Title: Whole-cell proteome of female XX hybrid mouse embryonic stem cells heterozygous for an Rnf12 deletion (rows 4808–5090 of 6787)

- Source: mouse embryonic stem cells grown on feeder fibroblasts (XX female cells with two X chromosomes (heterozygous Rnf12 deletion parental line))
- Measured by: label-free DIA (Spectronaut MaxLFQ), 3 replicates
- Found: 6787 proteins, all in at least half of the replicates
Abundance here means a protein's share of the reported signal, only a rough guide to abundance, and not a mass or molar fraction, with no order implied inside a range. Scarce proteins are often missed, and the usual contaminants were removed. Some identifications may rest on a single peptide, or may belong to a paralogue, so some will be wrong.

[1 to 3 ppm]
gene,protein
A930007A09Rik,RIKEN cDNA A930007A09 gene
Abcd1,ATP-binding cassette sub-family D member 1
Abcd4,Lysosomal cobalamin transporter ABCD4
Abhd4,(Lyso)-N-acylphosphatidylethanolamine lipase
Abhd6,Monoacylglycerol lipase ABHD6
Abl2,Tyrosine-protein kinase ABL2
Acad11,Acyl-CoA dehydrogenase family member 11
Acbd6,Acyl-CoA-binding domain-containing protein 6
Acot2,"Acyl-coenzyme A thioesterase 2, mitochondrial"
Acsl5,Long-chain-fatty-acid--CoA ligase 5
Adgrl2,Adhesion G protein-coupled receptor L2
Ado,2-aminoethanethiol dioxygenase
Akt1s1,Proline-rich AKT1 substrate 1
Alkbh1,Nucleic acid dioxygenase ALKBH1
Alms1,"Isoform of Q8K4E0, Centrosome-associated protein ALMS1"
Amd2/Amd1,S-adenosylmethionine decarboxylase proenzyme 2
Ap1s2,AP-1 complex subunit sigma-2
Arfgef2,Brefeldin A-inhibited guanine nucleotide-exchange protein 2
Arfip1,Arfaptin-1
Arid3a,AT-rich interactive domain-containing protein 3A
Arl6,ADP-ribosylation factor-like protein 6
Armt1,Damage-control phosphatase ARMT1
Ascc1,Activating signal cointegrator 1 complex subunit 1
Atf2,Cyclic AMP-dependent transcription factor ATF-2
Atf7,"Isoform of Q8R0S1, Cyclic AMP-dependent transcription factor ATF-7"
Atg13,Autophagy-related protein 13
Atg16l1,Autophagy-related protein 16-1
Bag2,BAG family molecular chaperone regulator 2
Bcorl1,BCL-6 corepressor-like protein 1
Bdp1,Transcription factor TFIIIB component B'' homolog
Bin1,Myc box-dependent-interacting protein 1
Bles03,UPF0696 protein C11orf68 homolog
Bnc2,Zinc finger protein basonuclin-2
Borcs5,BLOC-1-related complex subunit 5
Bphl,Serine hydrolase BPHL
Brpf3,Bromodomain and PHD finger-containing protein 3
Bsdc1,BSD domain-containing protein 1
Btrc,F-box/WD repeat-containing protein 1A
Cant1,Soluble calcium-activated nucleotidase 1
Cbfb,Core-binding factor subunit beta
Cbr4,3-oxoacyl-[acyl-carrier-protein] reductase
Ccdc14,Coiled-coil domain-containing protein 14
Ccdc85c,Coiled-coil domain-containing protein 85C
Ccny,Cyclin-Y
Cd151,CD151 antigen
Cd99,CD99 antigen
Cdc42bpa,Serine/threonine-protein kinase MRCK alpha
Cdk16,Cyclin-dependent kinase 16
Cdk5rap2,CDK5 regulatory subunit-associated protein 2
Cfap36,Cilia- and flagella-associated protein 36
Cgnl1,Cingulin-like protein 1
Clcn6,H(+)/Cl(-) exchange transporter 6
Clp1,Polyribonucleotide 5'-hydroxyl-kinase Clp1
Clspn,Claspin
Commd1,COMM domain-containing protein 1
Commd5,"Isoform of Q8R395, COMM domain-containing protein 5"
Coprs,Coordinator of PRMT5 and differentiation stimulator
Coq6,"Ubiquinone biosynthesis monooxygenase COQ6, mitochondrial"
Crocc,Rootletin
Cryzl1,Quinone oxidoreductase-like protein 1
Csnk1e,Casein kinase I isoform epsilon
Ctc1,CST complex subunit CTC1
Cttnbp2nl,CTTNBP2 N-terminal-like protein
Cux1,Homeobox protein cut-like 1
Cyb5r4,Cytochrome b5 reductase 4
Dcun1d1,DCN1-like protein 1
Dcun1d3,DCN1-like protein 3
Dda1,DET1- and DDB1-associated protein 1
Dennd10,DENN domain-containing protein 10
Derl1,Derlin-1
Dgke,Diacylglycerol kinase epsilon
Dip2b,Disco-interacting protein 2 homolog B
Dnajb9,DnaJ homolog subfamily B member 9
Dnajc16,DnaJ homolog subfamily C member 16
Dph2,2-(3-amino-3-carboxypropyl)histidine synthase subunit 2
Dse,Dermatan-sulfate epimerase
Dyrk1a,Dual specificity tyrosine-phosphorylation-regulated kinase 1A
Ecm1,"Isoform of Q61508, Extracellular matrix protein 1"
Eda2r,Tumor necrosis factor receptor superfamily member 27
Ell2,RNA polymerase II elongation factor ELL2
Elp5,Elongator complex protein 5
Emp3,Epithelial membrane protein 3
Endod1,Endonuclease domain-containing 1 protein
ENSEMBL:ENSBTAP00000016046,(Bos taurus) similar to fibulin-1 C isoform 1
Erlec1,Endoplasmic reticulum lectin 1
Exoc6b,Exocyst complex component 6B
Faim,Fas apoptotic inhibitory molecule 1
Fam117b,Protein FAM117B
Fam76b,Protein FAM76B
Fbxo5,F-box only protein 5
Fibp,Acidic fibroblast growth factor intracellular-binding protein
Fntb,Protein farnesyltransferase subunit beta
Gatc,"Glutamyl-tRNA(Gln) amidotransferase subunit C, mitochondrial"
Gclc,Glutamate--cysteine ligase catalytic subunit
Gk5,Glycerol kinase 5
Gls2,"Glutaminase liver isoform, mitochondrial"
Gm14325,"Isoform of A2AW67, Predicted gene 14325"
Gmcl1,Germ cell-less protein-like 1
Gmppa,Mannose-1-phosphate guanylyltransferase regulatory subunit alpha
Golim4,"Isoform of Q8BXA1, Golgi integral membrane protein 4"
Golph3l,Golgi phosphoprotein 3-like
Gpbp1,Vasculin
Gphn,Gephyrin
Gpr107,Protein GPR107
Grb7,Growth factor receptor-bound protein 7
Grn,Progranulin
Gsk3b,Glycogen synthase kinase-3 beta
Gtf2a2,Transcription initiation factor IIA subunit 2
Gtf2h3,General transcription factor IIH subunit 3
Gtpbp6,Putative GTP-binding protein 6
Hdhd2,Haloacid dehalogenase-like hydrolase domain-containing protein 2
Heatr5b,HEAT repeat-containing protein 5B
Hsd17b8,(3R)-3-hydroxyacyl-CoA dehydrogenase
Iba57,"Iron-sulfur cluster assembly factor IBA57, mitochondrial"
Igsf3,"Isoform of Q6ZQA6, Immunoglobulin superfamily member 3"
Insr,Insulin receptor
Itm2b,Integral membrane protein 2B
Kazn,Kazrin
Kif13a,Kinesin-like protein KIF13A
Kifc5b,Kinesin-like protein
Klc4,Kinesin light chain 4
Krt19,"Keratin, type I cytoskeletal 19"
Lage3,EKC/KEOPS complex subunit Lage3
Lancl2,LanC-like protein 2
Lgals3bp,Galectin-3-binding protein
Lman2l,VIP36-like protein
Lpcat4,Lysophospholipid acyltransferase LPCAT4
Lrif1,Ligand-dependent nuclear receptor-interacting factor 1
Lrp2,Low-density lipoprotein receptor-related protein 2
Lyplal1,Lysophospholipase-like protein 1
Lztfl1,Leucine zipper transcription factor-like protein 1
Map1lc3a,Microtubule-associated protein 1 light chain 3 alpha
Mapk9,Mitogen-activated protein kinase 9
Mbd4,Methyl-CpG-binding domain protein 4
Mcoln3,Mucolipin-3
Mcrip1,Mapk-regulated corepressor-interacting protein 1
Mcts2,Malignant T-cell-amplified sequence 2
Med31,Mediator of RNA polymerase II transcription subunit 31
Micu2,"Calcium uptake protein 2, mitochondrial"
Mier1,Mesoderm induction early response protein 1
Mkln1,Muskelin
Mms22l,Protein MMS22-like
Mnt,Max-binding protein MNT
Mocs1,Molybdenum cofactor biosynthesis protein 1
Msmo1,Methylsterol monooxygenase 1
Mtfp1,Mitochondrial fission process protein 1
Mtif3,"Translation initiation factor IF-3, mitochondrial"
Mtmr7,Phosphatidylinositol-3-phosphate phosphatase MTMR7
Mtnd1,NADH-ubiquinone oxidoreductase chain 1
Mtnd5,NADH-ubiquinone oxidoreductase chain 5
Mtss1,Protein MTSS 1
Mxra7,Matrix-remodeling-associated protein 7
Mycn,N-myc proto-oncogene protein
Myl9,Myosin regulatory light polypeptide 9
Mymx,Protein myomixer
N4bp2,NEDD4-binding protein 2
Naa16,"N-alpha-acetyltransferase 16, NatA auxiliary subunit"
Naa38,"N-alpha-acetyltransferase 38, NatC auxiliary subunit"
Nanp,N-acylneuraminate-9-phosphatase
Ncoa4,Nuclear receptor coactivator 4
Ncoa6,"Isoform of Q9JL19, Nuclear receptor coactivator 6"
Ndc80,Kinetochore protein NDC80 homolog
Nexn,Nexilin
Nfx1,Transcriptional repressor NF-X1
Nr5a2,Nuclear receptor subfamily 5 group A member 2
Nsd3,Histone-lysine N-methyltransferase NSD3
Nt5c3a,Cytosolic 5'-nucleotidase 3A
Nudt1,Oxidized purine nucleoside triphosphate hydrolase
Nudt4,Diphosphoinositol polyphosphate phosphohydrolase 2
Odr4,Protein odr-4 homolog
Orc6,Origin recognition complex subunit 6
Pak1,Serine/threonine-protein kinase PAK 1
Pard6b,Partitioning defective 6 homolog beta
Pbx2,Pre-B-cell leukemia transcription factor 2
Pbxip1,Pre-B-cell leukemia transcription factor-interacting protein 1
Pcgf1,Polycomb group RING finger protein 1
Pcyt2,Ethanolamine-phosphate cytidylyltransferase
Pdcd4,Programmed cell death protein 4
Pdpr,"Pyruvate dehydrogenase phosphatase regulatory subunit, mitochondrial"
Pgap1,GPI inositol-deacylase
Phf12,PHD finger protein 12
Pja1,E3 ubiquitin-protein ligase Praja-1
Pkd2,Polycystin-2
Plin2,Perilipin-2
Plpp1,Phospholipid phosphatase 1
Pls1,Plastin-1
Poglut3,Protein O-glucosyltransferase 3
Polr3h,DNA-directed RNA polymerase III subunit RPC8
Ppm1f,Protein phosphatase 1F
Ppp1r12c,"Isoform of Q3UMT1, Protein phosphatase 1 regulatory subunit 12C"
Ppp1r21,Protein phosphatase 1 regulatory subunit 21
Ppp1r9a,"Isoform of H3BJD6, Protein phosphatase 1, regulatory subunit 9A"
Prkag1,5'-AMP-activated protein kinase subunit gamma-1
Prorsd1,Prolyl-tRNA synthetase associated domain-containing protein 1
Ptp4a1,Protein tyrosine phosphatase type IVA 1
Ptrh1,Probable peptidyl-tRNA hydrolase
Pwwp2a,PWWP domain-containing protein 2A
Pycr3,Pyrroline-5-carboxylate reductase 3
Q9CRC3,UPF0235 protein C15orf40 homolog
Qsox2,Sulfhydryl oxidase 2
Rabgap1,Rab GTPase-activating protein 1
Rabif,Guanine nucleotide exchange factor MSS4
Raph1,Ras association (RalGDS/AF-6) and pleckstrin homology domains 1
Rbbp9,Serine hydrolase RBBP9
Rbm12b2,RNA-binding protein 12B-B
Rex1bd,Required for excision 1-B domain-containing protein
Rhox5,Homeobox protein Rhox5
Ripk3,Receptor-interacting serine/threonine-protein kinase 3
Rnf114,E3 ubiquitin-protein ligase RNF114
Rnf121,E3 ubiquitin ligase Rnf121
Rnf126,E3 ubiquitin-protein ligase RNF126
Rngtt,mRNA-capping enzyme
Rock1,Rho-associated protein kinase 1
rp9,Retinitis pigmentosa 9 protein homolog
Rpe,Ribulose-phosphate 3-epimerase
Rpia,Ribose-5-phosphate isomerase
Rptor,Regulatory-associated protein of mTOR
Rras,Ras-related protein R-Ras
Rwdd4,RWD domain-containing protein 4
Saysd1,SAYSvFN domain-containing protein 1
Scd1,Acyl-CoA desaturase 1
Selenoi,Ethanolaminephosphotransferase 1
Setd5,Histone-lysine N-methyltransferase SETD5
Sfxn2,Sideroflexin-2
Sh3glb2,Endophilin-B2
Shprh,E3 ubiquitin-protein ligase SHPRH
Sigirr,Single Ig IL-1-related receptor
Slc30a6,Zinc transporter 6
Slc35e1,Solute carrier family 35 member E1
Slc39a6,Zinc transporter ZIP6
Smad4,Mothers against decapentaplegic homolog 4
Smarcc2,SWI/SNF complex subunit SMARCC2
Smdt1,"Essential MCU regulator, mitochondrial"
Smg1,Serine/threonine-protein kinase SMG1
Smg8,Nonsense-mediated mRNA decay factor SMG8
Smpd2,Sphingomyelin phosphodiesterase 2
Smyd3,Histone-lysine N-methyltransferase SMYD3
Spast,Spastin
Spc25,Kinetochore protein Spc25
Specc1,Cytospin-B
Supt7l,STAGA complex 65 subunit gamma
Susd2,Sushi domain-containing protein 2
Taf12,Transcription initiation factor TFIID subunit 12
Taf1c,TATA box-binding protein-associated factor RNA polymerase I subunit C
Taf5l,TAF5-like RNA polymerase II p300/CBP-associated factor-associated factor 65 kDa subunit 5L
Taf6l,TAF6-like RNA polymerase II p300/CBP-associated factor-associated factor 65 kDa subunit 6L
Taok3,Serine/threonine-protein kinase TAO3
Tax1bp3,Tax1-binding protein 3
Tbc1d25,TBC1 domain family member 25
Tbk1,Serine/threonine-protein kinase TBK1
Tfap2c,"Isoform of Q61312, Transcription factor AP-2 gamma"
Tfpt,TCF3 fusion partner homolog
Tk1,"Thymidine kinase, cytosolic"
Tlk2,Serine/threonine-protein kinase tousled-like 2
Tm9sf1,Transmembrane 9 superfamily member 1
Tmem231,Transmembrane protein 231
Trappc13,Trafficking protein particle complex subunit 13
Trappc2,Trafficking protein particle complex subunit 2
Trappc5,Trafficking protein particle complex subunit 5
Trim13,E3 ubiquitin-protein ligase TRIM13
Trim35,E3 ubiquitin-protein ligase TRIM35
Trmt10a,tRNA methyltransferase 10 homolog A
Trub2,"Pseudouridylate synthase TRUB2, mitochondrial"
Ttc4,Tetratricopeptide repeat protein 4
Tubal3,Tubulin alpha chain-like 3
Tubgcp3,Gamma-tubulin complex component 3
Txnrd2,"Thioredoxin reductase 2, mitochondrial"
Uaca,Uveal autoantigen with coiled-coil domains and ankyrin repeats
Ubxn6,UBX domain-containing protein 6
Ufsp2,Ufm1-specific protease 2
Usp26,Ubiquitin carboxyl-terminal hydrolase 26
Vezf1,Vascular endothelial zinc finger 1
Vps18,Vacuolar protein sorting-associated protein 18 homolog
Vps35l,VPS35 endosomal protein-sorting factor-like
Vwa5a,von Willebrand factor A domain-containing protein 5A
Wbp4,WW domain-binding protein 4
Wdr45,WD repeat domain phosphoinositide-interacting protein 4
Zcchc17,Zinc finger CCHC domain-containing protein 17
Znf131,Zinc finger protein 131
Znf346,Zinc finger protein 346
Znf496,Zinc finger protein 496
Znf740,Zinc finger protein 740
Zranb3,DNA annealing helicase and endonuclease ZRANB3